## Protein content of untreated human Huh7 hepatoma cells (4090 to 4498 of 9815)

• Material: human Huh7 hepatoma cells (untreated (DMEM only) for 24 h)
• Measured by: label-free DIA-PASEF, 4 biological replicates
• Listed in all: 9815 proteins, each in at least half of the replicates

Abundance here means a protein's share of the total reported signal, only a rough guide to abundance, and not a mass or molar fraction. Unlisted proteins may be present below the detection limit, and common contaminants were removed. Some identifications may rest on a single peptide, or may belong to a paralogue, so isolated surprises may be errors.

rank,gene name,description,amount (ppm)
4090,CASTOR2,Cytosolic arginine sensor for mTORC1 subunit 2,37
4091,FTSJ1,tRNA (cytidine(32)/guanosine(34)-2'-O)-methyltransferase,37
4092,CRELD2,Protein disulfide isomerase CRELD2,37
4093,ZC3H11A,Zinc finger CCCH domain-containing protein 11A,37
4094,COA4,"Cytochrome c oxidase assembly factor 4 homolog, mitochondrial",37
4095,DCUN1D3,DCN1-like protein 3,37
4096,LANCL1,Glutathione S-transferase LANCL1,37
4097,BRD7,Bromodomain-containing protein 7,37
4098,NID1,Nidogen-1,37
4099,WAPL,Wings apart-like protein homolog,37
4100,ARHGEF7,Rho guanine nucleotide exchange factor 7,37
4101,CAPN2,Calpain-2 catalytic subunit,37
4102,GALNS,N-acetylgalactosamine-6-sulfatase,37
4103,TMEM209,Transmembrane protein 209,37
4104,MED14,Mediator of RNA polymerase II transcription subunit 14,37
4105,ATPAF1,ATP synthase mitochondrial F1 complex assembly factor 1,37
4106,MPC2,Mitochondrial pyruvate carrier 2,37
4107,STAT2,Signal transducer and activator of transcription 2,37
4108,HLA-A,"HLA class I histocompatibility antigen, A alpha chain",37
4109,GGA3,ADP-ribosylation factor-binding protein GGA3,37
4110,RBP2,Retinol-binding protein 2,37
4111,KDM6A,Lysine-specific demethylase 6A,37
4112,SPTB,"Spectrin beta chain, erythrocytic",37
4113,TBRG4,FAST kinase domain-containing protein 4,37
4114,P3H4,Endoplasmic reticulum protein SC65,37
4115,AURKAIP1,Small ribosomal subunit protein mS38,37
4116,MYCBP2,E3 ubiquitin-protein ligase MYCBP2,37
4117,LIN7A,Protein lin-7 homolog A,37
4118,DHX40,Probable ATP-dependent RNA helicase DHX40,37
4119,CBX8,Chromobox protein homolog 8,37
4120,PARP2,Poly [ADP-ribose] polymerase 2,37
4121,UBE2L6,Ubiquitin/ISG15-conjugating enzyme E2 L6,37
4122,INTS4,Integrator complex subunit 4,37
4123,CNOT4,CCR4-NOT transcription complex subunit 4,37
4124,PANK4,4'-phosphopantetheine phosphatase,37
4125,GYS2,"Glycogen [starch] synthase, liver",37
4126,CDK12,Cyclin-dependent kinase 12,37
4127,EXOC3,Exocyst complex component 3,37
4128,CDCA5,Sororin,37
4129,WDR91,WD repeat-containing protein 91,37
4130,SPN,Leukosialin,37
4131,INTS7,Integrator complex subunit 7,36
4132,TMEM138,Transmembrane protein 138,36
4133,AURKA,Aurora kinase A,36
4134,KIAA1217,Sickle tail protein homolog,36
4135,PRIM1,DNA primase small subunit,36
4136,RND3,Rho-related GTP-binding protein RhoE,36
4137,CNNM3,Metal transporter CNNM3,36
4138,YIPF6,Protein YIPF6,36
4139,ABT1,Activator of basal transcription 1,36
4140,TBC1D23,TBC1 domain family member 23,36
4141,AGPAT4,1-acyl-sn-glycerol-3-phosphate acyltransferase delta,36
4142,MKRN2,E3 ubiquitin-protein ligase makorin-2,36
4143,SEPTIN8,Septin-8,36
4144,ARL1,ADP-ribosylation factor-like protein 1,36
4145,GEMIN8,Gem-associated protein 8,36
4146,SREK1,Splicing regulatory glutamine/lysine-rich protein 1,36
4147,TRANK1,TPR and ankyrin repeat-containing protein 1,36
4148,POGLUT2,Protein O-glucosyltransferase 2,36
4149,SLC29A1,Equilibrative nucleoside transporter 1,36
4150,C5orf22,UPF0489 protein C5orf22,36
4151,FADD,FAS-associated death domain protein,36
4152,ACYP1,Acylphosphatase-1,36
4153,XPC,DNA repair protein complementing XP-C cells,36
4154,AGRN,Agrin,36
4155,PCF11,Pre-mRNA cleavage complex 2 protein Pcf11,36
4156,ANKS1A,Ankyrin repeat and SAM domain-containing protein 1A,36
4157,RDH13,Retinol dehydrogenase 13,36
4158,HNF1A,Hepatocyte nuclear factor 1-alpha,36
4159,FKBP7,Peptidyl-prolyl cis-trans isomerase FKBP7,36
4160,RNPEPL1,Aminopeptidase RNPEPL1,36
4161,ADCK5,Uncharacterized aarF domain-containing protein kinase 5,36
4162,STK39,STE20/SPS1-related proline-alanine-rich protein kinase,36
4163,OCIAD1,OCIA domain-containing protein 1,36
4164,WDR44,WD repeat-containing protein 44,36
4165,GULP1,PTB domain-containing engulfment adapter protein 1,36
4166,LMTK3,Serine/threonine-protein kinase LMTK3,36
4167,MALSU1,Mitochondrial assembly of ribosomal large subunit protein 1,36
4168,WDR48,WD repeat-containing protein 48,36
4169,ATP2B4,Plasma membrane calcium-transporting ATPase 4,36
4170,NCOA6,Nuclear receptor coactivator 6,36
4171,GABPA,GA-binding protein alpha chain,36
4172,RABEP1,Rab GTPase-binding effector protein 1,36
4173,CDCA2,Cell division cycle-associated protein 2,36
4174,AGO2,Protein argonaute-2,36
4175,RPE,Ribulose-phosphate 3-epimerase,36
4176,POLD1,DNA polymerase delta catalytic subunit,36
4177,VWA8,von Willebrand factor A domain-containing protein 8,36
4178,EEFSEC,Selenocysteine-specific elongation factor,36
4179,MRPS11,Small ribosomal subunit protein uS11m,36
4180,TMUB1,Transmembrane and ubiquitin-like domain-containing protein 1,36
4181,GLMN,Glomulin,36
4182,GPX7,Glutathione peroxidase 7,36
4183,UTP25,U3 small nucleolar RNA-associated protein 25 homolog,36
4184,TRMT11,tRNA (guanine(10)-N(2))-methyltransferase TRMT11,36
4185,GIT2,ARF GTPase-activating protein GIT2,36
4186,TNFRSF10B,Tumor necrosis factor receptor superfamily member 10B,36
4187,LY9,T-lymphocyte surface antigen Ly-9,36
4188,DVL2,Segment polarity protein dishevelled homolog DVL-2,36
4189,SMYD5,Protein-lysine N-trimethyltransferase SMYD5,36
4190,CD320,CD320 antigen,36
4191,ZFPL1,Zinc finger protein-like 1,36
4192,ELP5,Elongator complex protein 5,36
4193,GLMP,Glycosylated lysosomal membrane protein,35
4194,TRAF4,TNF receptor-associated factor 4,35
4195,CDCP1,CUB domain-containing protein 1,35
4196,TRIM56,E3 ubiquitin-protein ligase TRIM56,35
4197,TAF6,Transcription initiation factor TFIID subunit 6,35
4198,BRD3,Bromodomain-containing protein 3,35
4199,VPS13C,Intermembrane lipid transfer protein VPS13C,35
4200,KIDINS220,Kinase D-interacting substrate of 220 kDa,35
4201,MAD2L1,Mitotic spindle assembly checkpoint protein MAD2A,35
4202,FRAS1,Extracellular matrix organizing protein FRAS1,35
4203,HAVCR1,Hepatitis A virus cellular receptor 1,35
4204,ELMO2,Engulfment and cell motility protein 2,35
4205,CDKAL1,Threonylcarbamoyladenosine tRNA methylthiotransferase,35
4206,RREB1,Ras-responsive element-binding protein 1,35
4207,CLP1,Polyribonucleotide 5'-hydroxyl-kinase Clp1,35
4208,PDCD2,Programmed cell death protein 2,35
4209,CTNNBL1,Beta-catenin-like protein 1,35
4210,DHX37,Probable ATP-dependent RNA helicase DHX37,35
4211,SYT11,Synaptotagmin-11,35
4212,SLC38A10,Solute carrier family 38 member 10,35
4213,MAP1LC3A,Microtubule-associated protein 1 light chain 3 alpha,35
4214,MAN2B2,Epididymis-specific alpha-mannosidase,35
4215,GATB,"Glutamyl-tRNA(Gln) amidotransferase subunit B, mitochondrial",35
4216,XRN1,5'-3' exoribonuclease 1,35
4217,PARS2,"Probable proline--tRNA ligase, mitochondrial",35
4218,FDXR,"NADPH:adrenodoxin oxidoreductase, mitochondrial",35
4219,TRABD,TraB domain-containing protein,35
4220,NSUN4,5-cytosine rRNA methyltransferase NSUN4,35
4221,PEA15,Astrocytic phosphoprotein PEA-15,35
4222,ZNF512,Zinc finger protein 512,35
4223,DICER1,Endoribonuclease Dicer,35
4224,SEC14L2,SEC14-like protein 2,35
4225,DPP8,Dipeptidyl peptidase 8,35
4226,METTL13,eEF1A lysine and N-terminal methyltransferase,35
4227,GYG2,Glycogenin-2,35
4228,MYO1A,Unconventional myosin-Ia,35
4229,FOXP1,Forkhead box protein P1,35
4230,FAM118B,Protein FAM118B,35
4231,COG3,Conserved oligomeric Golgi complex subunit 3,35
4232,PRKRIP1,PRKR-interacting protein 1,35
4233,SELENOM,Selenoprotein M,35
4234,DSG3,Desmoglein-3,35
4235,HARS2,"Histidine--tRNA ligase, mitochondrial",35
4236,CDKN2B,Cyclin-dependent kinase 4 inhibitor B,35
4237,SCOC,Short coiled-coil protein,35
4238,ACYP2,Acylphosphatase-2,35
4239,YTHDC1,YTH domain-containing protein 1,35
4240,MRPL3,Large ribosomal subunit protein uL3m,35
4241,CHTF18,Chromosome transmission fidelity protein 18 homolog,35
4242,UBE2G2,Ubiquitin-conjugating enzyme E2 G2,34
4243,RAC3,Ras-related C3 botulinum toxin substrate 3,34
4244,SHARPIN,Sharpin,34
4245,RPAP1,RNA polymerase II-associated protein 1,34
4246,SVIL,Supervillin,34
4247,SIRT3,"NAD-dependent protein deacetylase sirtuin-3, mitochondrial",34
4248,PCBP4,Poly(rC)-binding protein 4,34
4249,PAIP2,Polyadenylate-binding protein-interacting protein 2,34
4250,SIRT6,NAD-dependent protein deacylase sirtuin-6,34
4251,AMACR,Alpha-methylacyl-CoA racemase,34
4252,CCDC43,Coiled-coil domain-containing protein 43,34
4253,ABCB8,Mitochondrial potassium channel ATP-binding subunit,34
4254,PHF14,PHD finger protein 14,34
4255,FAM234A,Protein FAM234A,34
4256,HS1BP3,HCLS1-binding protein 3,34
4257,VPS45,Vacuolar protein sorting-associated protein 45,34
4258,OTUD7B,OTU domain-containing protein 7B,34
4259,PTDSS1,Phosphatidylserine synthase 1,34
4260,GSE1,Genetic suppressor element 1,34
4261,AGR2,Anterior gradient protein 2 homolog,34
4262,PFN3,Profilin-3,34
4263,PLCB3,"1-phosphatidylinositol 4,5-bisphosphate phosphodiesterase beta-3",34
4264,DIAPH3,Protein diaphanous homolog 3,34
4265,SRR,Serine racemase,34
4266,LDLRAP1,Low density lipoprotein receptor adapter protein 1,34
4267,PREPL,Prolyl endopeptidase-like,34
4268,CDC27,Cell division cycle protein 27 homolog,34
4269,CEP135,Centrosomal protein of 135 kDa,34
4270,CDH1,Cadherin-1,34
4271,MTHFS,5-formyltetrahydrofolate cyclo-ligase,34
4272,CDK7,Cyclin-dependent kinase 7,34
4273,FCGRT,IgG receptor FcRn large subunit p51,34
4274,MTIF2,"Translation initiation factor IF-2, mitochondrial",34
4275,JMJD6,Bifunctional arginine demethylase and lysyl-hydroxylase JMJD6,34
4276,ABHD17B,Alpha/beta hydrolase domain-containing protein 17B,34
4277,ZNF444,Zinc finger protein 444,34
4278,TNFAIP8,Tumor necrosis factor alpha-induced protein 8,34
4279,VPS35L,VPS35 endosomal protein-sorting factor-like,34
4280,GRAMD1A,Protein Aster-A,34
4281,VPS37B,Vacuolar protein sorting-associated protein 37B,34
4282,STARD3NL,STARD3 N-terminal-like protein,34
4283,ZNF148,Zinc finger protein 148,34
4284,OXNAD1,Oxidoreductase NAD-binding domain-containing protein 1,34
4285,ATRX,Transcriptional regulator ATRX,34
4286,RIOK1,Serine/threonine-protein kinase RIO1,34
4287,PTPN6,Tyrosine-protein phosphatase non-receptor type 6,34
4288,TSR3,18S rRNA aminocarboxypropyltransferase,34
4289,L3HYPDH,Trans-3-hydroxy-L-proline dehydratase,34
4290,PRPF38A,Pre-mRNA-splicing factor 38A,34
4291,TASOR2,Protein TASOR 2,34
4292,ZNHIT6,Box C/D snoRNA protein 1,34
4293,ZNF281,Zinc finger protein 281,34
4294,FDX1,"Adrenodoxin, mitochondrial",34
4295,DMAC2L,"ATP synthase subunit s, mitochondrial",34
4296,RAP2B,Ras-related protein Rap-2b,34
4297,OXR1,Oxidation resistance protein 1,34
4298,CROT,Peroxisomal carnitine O-octanoyltransferase,34
4299,DHX34,Probable ATP-dependent RNA helicase DHX34,34
4300,UBL7,Ubiquitin-like protein 7,34
4301,CEBPE,CCAAT/enhancer-binding protein epsilon,34
4302,MALT1,Mucosa-associated lymphoid tissue lymphoma translocation protein 1,34
4303,SUMO3,Small ubiquitin-related modifier 3,34
4304,ANKLE2,Ankyrin repeat and LEM domain-containing protein 2,34
4305,CACTIN,Splicing factor Cactin,34
4306,TIMELESS,Protein timeless homolog,34
4307,MCEE,"Methylmalonyl-CoA epimerase, mitochondrial",34
4308,PRAG1,Inactive tyrosine-protein kinase PRAG1,34
4309,ATF2,Cyclic AMP-dependent transcription factor ATF-2,34
4310,STK10,Serine/threonine-protein kinase 10,34
4311,OSBPL9,Oxysterol-binding protein-related protein 9,34
4312,PDXP,Chronophin,34
4313,HUS1,Checkpoint protein HUS1,34
4314,APC,Adenomatous polyposis coli protein,34
4315,CLPTM1L,Lipid scramblase CLPTM1L,34
4316,PHF23,PHD finger protein 23,34
4317,DNLZ,DNL-type zinc finger protein,33
4318,F3,Tissue factor,33
4319,SBNO1,Protein strawberry notch homolog 1,33
4320,PCIF1,mRNA (2'-O-methyladenosine-N(6)-)-methyltransferase,33
4321,KGD4,Alpha-ketoglutarate dehydrogenase component 4,33
4322,PON3,Serum paraoxonase/lactonase 3,33
4323,NT5C3A,Cytosolic 5'-nucleotidase 3A,33
4324,FHL3,Four and a half LIM domains protein 3,33
4325,ZFC3H1,Zinc finger C3H1 domain-containing protein,33
4326,ATE1,Arginyl-tRNA--protein transferase 1,33
4327,COPS9,COP9 signalosome complex subunit 9,33
4328,SFSWAP,"Splicing factor, suppressor of white-apricot homolog",33
4329,MED6,Mediator of RNA polymerase II transcription subunit 6,33
4330,SEC11C,Signal peptidase complex catalytic subunit SEC11C,33
4331,NUDT2,Bis(5'-nucleosyl)-tetraphosphatase [asymmetrical],33
4332,NUDT16L1,Tudor-interacting repair regulator protein,33
4333,MAGOHB,Protein mago nashi homolog 2,33
4334,IRF3,Interferon regulatory factor 3,33
4335,RUFY3,Protein RUFY3,33
4336,RC3H2,Roquin-2,33
4337,DCAF1,DDB1- and CUL4-associated factor 1,33
4338,TNFRSF10A,Tumor necrosis factor receptor superfamily member 10A,33
4339,MT-ATP8,ATP synthase F(0) complex subunit 8,33
4340,ZMYM2,Zinc finger MYM-type protein 2,33
4341,VPS39,Vam6/Vps39-like protein,33
4342,CBL,E3 ubiquitin-protein ligase CBL,33
4343,SHROOM2,Protein Shroom2,33
4344,MTFR1,Mitochondrial fission regulator 1,33
4345,GDA,Guanine deaminase,33
4346,CNOT10,CCR4-NOT transcription complex subunit 10,33
4347,PTPN2,Tyrosine-protein phosphatase non-receptor type 2,33
4348,PTPRK,Receptor-type tyrosine-protein phosphatase kappa,33
4349,DPP7,Dipeptidyl peptidase 2,33
4350,TP53RK,EKC/KEOPS complex subunit TP53RK,33
4351,ERI1,3'-5' exoribonuclease 1,33
4352,PROZ,Vitamin K-dependent protein Z,33
4353,ANKZF1,tRNA endonuclease ANKZF1,33
4354,ELF1,ETS-related transcription factor Elf-1,33
4355,CIZ1,Cip1-interacting zinc finger protein,33
4356,VAMP7,Vesicle-associated membrane protein 7,33
4357,RABIF,Guanine nucleotide exchange factor MSS4,33
4358,PRKCA,Protein kinase C alpha type,33
4359,MZT2B,Mitotic-spindle organizing protein 2B,33
4360,RPP38,Ribonuclease P protein subunit p38,33
4361,TRIM27,Zinc finger protein RFP,33
4362,COMMD9,COMM domain-containing protein 9,33
4363,RAD18,E3 ubiquitin-protein ligase RAD18,33
4364,GEMIN6,Gem-associated protein 6,33
4365,TOP3A,DNA topoisomerase 3-alpha,33
4366,SRXN1,Sulfiredoxin-1,33
4367,PDE5A,"cGMP-specific 3',5'-cyclic phosphodiesterase",33
4368,ARVCF,Splicing regulator ARVCF,33
4369,LRP6,Low-density lipoprotein receptor-related protein 6,33
4370,ITM2C,Integral membrane protein 2C,33
4371,CPNE2,Copine-2,33
4372,PGGT1B,Geranylgeranyl transferase type-1 subunit beta,33
4373,HMMR,Hyaluronan mediated motility receptor,33
4374,RDH10,Retinol dehydrogenase 10,33
4375,WDR4,tRNA (guanine-N(7)-)-methyltransferase non-catalytic subunit WDR4,33
4376,ANK3,Ankyrin-3,33
4377,SYNRG,Synergin gamma,33
4378,PPP2R5B,Serine/threonine-protein phosphatase 2A 56 kDa regulatory subunit beta isoform,33
4379,PPM1F,Protein phosphatase 1F,33
4380,PCDH18,Protocadherin-18,33
4381,MED25,Mediator of RNA polymerase II transcription subunit 25,33
4382,ETNK1,Ethanolamine kinase 1,33
4383,NTAN1,Protein N-terminal asparagine amidohydrolase,33
4384,COG7,Conserved oligomeric Golgi complex subunit 7,33
4385,SPRYD7,SPRY domain-containing protein 7,33
4386,SLC39A1,Zinc transporter ZIP1,33
4387,GSDME,Gasdermin-E,32
4388,MTCL1,Microtubule cross-linking factor 1,32
4389,PUS10,tRNA pseudouridine synthase Pus10,32
4390,TRAPPC2L,Trafficking protein particle complex subunit 2-like protein,32
4391,ADGRE5,Adhesion G protein-coupled receptor E5,32
4392,GOLM2,Protein GOLM2,32
4393,ERCC6L,DNA excision repair protein ERCC-6-like,32
4394,TBL1X,F-box-like/WD repeat-containing protein TBL1X,32
4395,DHODH,"Dihydroorotate dehydrogenase (quinone), mitochondrial",32
4396,PRPF39,Pre-mRNA-processing factor 39,32
4397,CDK11A,Cyclin-dependent kinase 11A,32
4398,WRAP53,Telomerase Cajal body protein 1,32
4399,RHBDD2,Rhomboid domain-containing protein 2,32
4400,PHC3,Polyhomeotic-like protein 3,32
4401,LRIF1,Ligand-dependent nuclear receptor-interacting factor 1,32
4402,MTPAP,"Poly(A) RNA polymerase, mitochondrial",32
4403,BCAT2,"Branched-chain-amino-acid aminotransferase, mitochondrial",32
4404,VPS52,Vacuolar protein sorting-associated protein 52 homolog,32
4405,KIF1C,Kinesin-like protein KIF1C,32
4406,DUS2,tRNA-dihydrouridine(20) synthase [NAD(P)+]-like,32
4407,ZFPM1,Zinc finger protein ZFPM1,32
4408,MICOS13,MICOS complex subunit MIC13,32
4409,TMEM184C,Transmembrane protein 184C,32
4410,MED20,Mediator of RNA polymerase II transcription subunit 20,32
4411,MRPL10,Large ribosomal subunit protein uL10m,32
4412,LIMD1,LIM domain-containing protein 1,32
4413,VPS37A,Vacuolar protein sorting-associated protein 37A,32
4414,TRMU,Mitochondrial tRNA-specific 2-thiouridylase 1,32
4415,STMND1,Stathmin domain-containing protein 1,32
4416,PEX5,Peroxisomal targeting signal 1 receptor,32
4417,C15orf40,UPF0235 protein C15orf40,32
4418,TRMT1L,tRNA (guanine(27)-N(2))-dimethyltransferase,32
4419,SLC12A7,Solute carrier family 12 member 7,32
4420,OCRL,Inositol polyphosphate 5-phosphatase OCRL,32
4421,SMG1,Serine/threonine-protein kinase SMG1,32
4422,SH3TC1,SH3 domain and tetratricopeptide repeat-containing protein 1,32
4423,POLD3,DNA polymerase delta subunit 3,32
4424,EFHD2,EF-hand domain-containing protein D2,32
4425,CSNK1D,Casein kinase I isoform delta,32
4426,CRBN,Protein cereblon,32
4427,PPOX,Protoporphyrinogen oxidase,32
4428,PISD,"Phosphatidylserine decarboxylase proenzyme, mitochondrial",32
4429,VAMP3,Vesicle-associated membrane protein 3,32
4430,EP400,E1A-binding protein p400,32
4431,RAPGEF2,Rap guanine nucleotide exchange factor 2,32
4432,MYORG,Myogenesis-regulating glycosidase,32
4433,GBP2,Guanylate-binding protein 2,32
4434,MTSS2,Protein MTSS 2,32
4435,SHANK2,SH3 and multiple ankyrin repeat domains protein 2,32
4436,POLR2G,DNA-directed RNA polymerase II subunit RPB7,32
4437,TPMT,Thiopurine S-methyltransferase,32
4438,TMEM19,Transmembrane protein 19,32
4439,DHX35,Probable ATP-dependent RNA helicase DHX35,32
4440,WDR55,WD repeat-containing protein 55,32
4441,CCDC93,Coiled-coil domain-containing protein 93,32
4442,PUM2,Pumilio homolog 2,32
4443,TP53,Cellular tumor antigen p53,32
4444,PRKAB1,5'-AMP-activated protein kinase subunit beta-1,32
4445,SNRPE,Small nuclear ribonucleoprotein E,32
4446,GPC6,Glypican-6,31
4447,DNAAF2,Protein kintoun,31
4448,FZD5,Frizzled-5,31
4449,MGST3,"Glutathione S-transferase 3, mitochondrial",31
4450,ISCA1,"Iron-sulfur cluster assembly 1 homolog, mitochondrial",31
4451,GON7,EKC/KEOPS complex subunit GON7,31
4452,CDC42BPB,Serine/threonine-protein kinase MRCK beta,31
4453,PRKCD,Protein kinase C delta type,31
4454,HAUS8,HAUS augmin-like complex subunit 8,31
4455,PLVAP,Plasmalemma vesicle-associated protein,31
4456,MEST,Mesoderm-specific transcript homolog protein,31
4457,MYH2,Myosin-2,31
4458,IMPA2,Inositol monophosphatase 2,31
4459,KYAT3,Kynurenine--oxoglutarate transaminase 3,31
4460,CTNNAL1,Alpha-catulin,31
4461,UPF3B,Regulator of nonsense transcripts 3B,31
4462,TMSB10,Thymosin beta-10,31
4463,RNF213,E3 ubiquitin-protein ligase RNF213,31
4464,SUMF1,Formylglycine-generating enzyme,31
4465,RAPH1,Ras-associated and pleckstrin homology domains-containing protein 1,31
4466,SNX33,Sorting nexin-33,31
4467,ELP4,Elongator complex protein 4,31
4468,SLU7,Pre-mRNA-splicing factor SLU7,31
4469,SLC30A1,Proton-coupled zinc antiporter SLC30A1,31
4470,NEPRO,Nucleolus and neural progenitor protein,31
4471,NUDCD3,NudC domain-containing protein 3,31
4472,CYP27A1,"Sterol 26-hydroxylase, mitochondrial",31
4473,NUDT3,Diphosphoinositol polyphosphate phosphohydrolase 1,31
4474,CCNY,Cyclin-Y,31
4475,CHCHD6,MICOS complex subunit MIC25,31
4476,PERP,p53 apoptosis effector related to PMP-22,31
4477,TARBP2,RISC-loading complex subunit TARBP2,31
4478,INO80D,INO80 complex subunit D,31
4479,XIAP,E3 ubiquitin-protein ligase XIAP,31
4480,DVL3,Segment polarity protein dishevelled homolog DVL-3,31
4481,TBCD,Tubulin-specific chaperone D,31
4482,ATG9A,Autophagy-related protein 9A,31
4483,LRRC8E,Volume-regulated anion channel subunit LRRC8E,31
4484,MAP2K3,Dual specificity mitogen-activated protein kinase kinase 3,31
4485,MED8,Mediator of RNA polymerase II transcription subunit 8,31
4486,HDAC7,Histone deacetylase 7,31
4487,PMS1,PMS1 protein homolog 1,31
4488,LPCAT3,Lysophospholipid acyltransferase 5,31
4489,SRFBP1,Serum response factor-binding protein 1,31
4490,RBM5,RNA-binding protein 5,31
4491,VPS11,Vacuolar protein sorting-associated protein 11 homolog,31
4492,QRICH1,Transcriptional regulator QRICH1,31
4493,CIC,Protein capicua homolog,31
4494,TSKU,Tsukushi,31
4495,PTER,N-acetyltaurine hydrolase,31
4496,PLXNB1,Plexin-B1,31
4497,RNF181,E3 ubiquitin-protein ligase RNF181,31
4498,SEC14L1,SEC14-like protein 1,31